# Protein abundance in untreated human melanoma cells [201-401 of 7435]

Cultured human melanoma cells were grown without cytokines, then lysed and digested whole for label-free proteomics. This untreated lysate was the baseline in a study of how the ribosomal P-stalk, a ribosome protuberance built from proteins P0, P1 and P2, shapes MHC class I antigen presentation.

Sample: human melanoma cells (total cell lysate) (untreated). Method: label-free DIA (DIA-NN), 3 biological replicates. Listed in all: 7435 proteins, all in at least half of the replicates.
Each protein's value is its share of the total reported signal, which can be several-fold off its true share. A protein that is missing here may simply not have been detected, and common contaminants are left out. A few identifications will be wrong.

| rank | symbol | abundance (%) |
| --- | --- | --- |
| 201 | DDX39A/DDX39B | 0.08 |
| 202 | FUBP1 | 0.08 |
| 203 | RCC2 | 0.08 |
| 204 | PDIA6 | 0.079 |
| 205 | SSB | 0.079 |
| 206 | RPL10A | 0.079 |
| 207 | STOM | 0.078 |
| 208 | CORO1C | 0.078 |
| 209 | UBA1 | 0.077 |
| 210 | RECQL | 0.077 |
| 211 | CLTCL1/CLTC | 0.077 |
| 212 | CD44 | 0.076 |
| 213 | ACOT7 | 0.076 |
| 214 | CCT6A | 0.075 |
| 215 | RPL8 | 0.075 |
| 216 | MYL12B/MYL12A | 0.074 |
| 217 | RPS12 | 0.074 |
| 218 | RARS1 | 0.074 |
| 219 | RPL4 | 0.074 |
| 220 | SNRPD2 | 0.074 |
| 221 | TCP1 | 0.073 |
| 222 | PSMC1 | 0.073 |
| 223 | FEN1 | 0.073 |
| 224 | PCBP2 | 0.073 |
| 225 | ATIC | 0.073 |
| 226 | RPL24 | 0.073 |
| 227 | TUBAL3/TUBA4A/TUBA1C/… | 0.073 |
| 228 | PSMD12 | 0.073 |
| 229 | RPL3 | 0.072 |
| 230 | HMGB1 | 0.071 |
| 231 | HSPA9 | 0.071 |
| 232 | GMPS | 0.07 |
| 233 | GART | 0.07 |
| 234 | PTBP1 | 0.07 |
| 235 | TPR | 0.07 |
| 236 | PFN2 | 0.07 |
| 237 | RPS20 | 0.07 |
| 238 | PYGB | 0.069 |
| 239 | CSE1L | 0.069 |
| 240 | RANBP1 | 0.069 |
| 241 | ESD | 0.069 |
| 242 | SPTBN1 | 0.069 |
| 243 | RPL11 | 0.069 |
| 244 | ATP1A1 | 0.069 |
| 245 | HNRNPA1 | 0.069 |
| 246 | EIF3K | 0.068 |
| 247 | PPA1 | 0.068 |
| 248 | CCT2 | 0.068 |
| 249 | TUBB4B | 0.068 |
| 250 | KHDRBS1 | 0.067 |
| 251 | LMNA | 0.067 |
| 252 | ARF1 | 0.067 |
| 253 | UBE2V1 | 0.067 |
| 254 | SULT1A1 | 0.066 |
| 255 | G3BP1 | 0.066 |
| 256 | ATP6V1A | 0.066 |
| 257 | PSMD8 | 0.065 |
| 258 | SAE1 | 0.065 |
| 259 | RPL31 | 0.065 |
| 260 | RBBP4/RBBP7 | 0.065 |
| 261 | DYNC1H1 | 0.065 |
| 262 | TXNL1 | 0.064 |
| 263 | UBA2 | 0.064 |
| 264 | CTSC | 0.064 |
| 265 | CAP1 | 0.064 |
| 266 | RPS2 | 0.063 |
| 267 | RUVBL2 | 0.063 |
| 268 | SMARCAD1 | 0.063 |
| 269 | RPS19 | 0.062 |
| 270 | RPL22 | 0.062 |
| 271 | RPL26/RPL26L1 | 0.062 |
| 272 | PSMC4 | 0.062 |
| 273 | DARS1 | 0.061 |
| 274 | YWHAB | 0.061 |
| 275 | SEPTIN9 | 0.061 |
| 276 | PSMA3 | 0.061 |
| 277 | RPS11 | 0.061 |
| 278 | RPL19 | 0.06 |
| 279 | SNRPB | 0.06 |
| 280 | PSAT1 | 0.06 |
| 281 | ANP32B | 0.06 |
| 282 | QARS1 | 0.059 |
| 283 | PSMD13 | 0.059 |
| 284 | PRKCSH | 0.059 |
| 285 | EPRS1 | 0.059 |
| 286 | RPLP0 | 0.059 |
| 287 | CS | 0.058 |
| 288 | EIF2S3/EIF2S3B | 0.058 |
| 289 | UPP1 | 0.058 |
| 290 | PPP1CC/PPP1CA/PPP1CB | 0.058 |
| 291 | RPL7 | 0.058 |
| 292 | DUT | 0.058 |
| 293 | EIF3G | 0.058 |
| 294 | PLS3 | 0.057 |
| 295 | VCP | 0.057 |
| 296 | ETF1 | 0.057 |
| 297 | RPL18 | 0.057 |
| 298 | NACA | 0.057 |
| 299 | RCN1 | 0.056 |
| 300 | RPS18 | 0.056 |
| 301 | TARS1 | 0.056 |
| 302 | DHX15 | 0.055 |
| 303 | PGAM1 | 0.055 |
| 304 | ARPC2 | 0.055 |
| 305 | RPL36 | 0.055 |
| 306 | CD63 | 0.055 |
| 307 | CNDP2 | 0.055 |
| 308 | HNRNPM | 0.055 |
| 309 | SRM | 0.055 |
| 310 | RPL15 | 0.054 |
| 311 | RPL23A | 0.054 |
| 312 | RPL13 | 0.054 |
| 313 | MYG1 | 0.054 |
| 314 | SHMT2 | 0.054 |
| 315 | ERP44 | 0.053 |
| 316 | RPL23 | 0.053 |
| 317 | MAT2A | 0.053 |
| 318 | VARS1 | 0.053 |
| 319 | UGP2 | 0.053 |
| 320 | PSMB2 | 0.053 |
| 321 | CYCS | 0.053 |
| 322 | RCC1 | 0.052 |
| 323 | CASP9 | 0.052 |
| 324 | HSPH1 | 0.052 |
| 325 | BOLA2 | 0.052 |
| 326 | EIF3I | 0.052 |
| 327 | CSRP1 | 0.051 |
| 328 | HARS1 | 0.051 |
| 329 | PLOD3 | 0.051 |
| 330 | EIF3F | 0.051 |
| 331 | WARS1 | 0.051 |
| 332 | EIF3D | 0.051 |
| 333 | CLTA | 0.051 |
| 334 | UBE2D3/UBE2D2 | 0.051 |
| 335 | ARPC4 | 0.05 |
| 336 | FDPS | 0.05 |
| 337 | PSMA2 | 0.05 |
| 338 | RUVBL1 | 0.05 |
| 339 | IDH1 | 0.05 |
| 340 | DDB1 | 0.05 |
| 341 | CDC37 | 0.05 |
| 342 | NPEPPS | 0.05 |
| 343 | ARPC3 | 0.049 |
| 344 | SF3B3 | 0.049 |
| 345 | PSMD1 | 0.049 |
| 346 | LASP1 | 0.049 |
| 347 | RPL10 | 0.049 |
| 348 | AP1G1 | 0.049 |
| 349 | LARS1 | 0.048 |
| 350 | PACSIN2 | 0.048 |
| 351 | IFI16 | 0.048 |
| 352 | PIR | 0.048 |
| 353 | ARF4 | 0.048 |
| 354 | PSMD2 | 0.048 |
| 355 | PSMA5 | 0.048 |
| 356 | PSMD3 | 0.048 |
| 357 | PLBD2 | 0.048 |
| 358 | RPL34 | 0.048 |
| 359 | PSMD7 | 0.048 |
| 360 | HNRNPH1 | 0.047 |
| 361 | ARPC5 | 0.047 |
| 362 | CD59 | 0.047 |
| 363 | AHSA1 | 0.047 |
| 364 | CBFB | 0.047 |
| 365 | TXNDC17 | 0.047 |
| 366 | DPYSL2 | 0.047 |
| 367 | CNPY2 | 0.047 |
| 368 | USP5 | 0.047 |
| 369 | SEPTIN7 | 0.047 |
| 370 | ACSL1 | 0.047 |
| 371 | CAPZA2 | 0.046 |
| 372 | FSCN1 | 0.046 |
| 373 | AIMP1 | 0.046 |
| 374 | RPL27 | 0.046 |
| 375 | HSPA6 | 0.046 |
| 376 | CAPNS1 | 0.046 |
| 377 | SNRPD1 | 0.046 |
| 378 | EIF2S1 | 0.046 |
| 379 | XPO1 | 0.045 |
| 380 | RPL14 | 0.045 |
| 381 | PSMB5 | 0.045 |
| 382 | RPL7A | 0.045 |
| 383 | CACYBP | 0.045 |
| 384 | EIF4H | 0.045 |
| 385 | WDR1 | 0.045 |
| 386 | IDH3B | 0.045 |
| 387 | PSMC2 | 0.045 |
| 388 | MARS1 | 0.045 |
| 389 | EPDR1 | 0.045 |
| 390 | COTL1 | 0.045 |
| 391 | FKBP10 | 0.045 |
| 392 | PSME1 | 0.045 |
| 393 | PPP2R1A | 0.045 |
| 394 | RPL30 | 0.044 |
| 395 | EIF3B | 0.044 |
| 396 | CLIC4 | 0.044 |
| 397 | DBI | 0.044 |
| 398 | ANXA2 | 0.044 |
| 399 | HDGF | 0.044 |
| 400 | SPARC | 0.044 |
| 401 | TXNDC12 | 0.044 |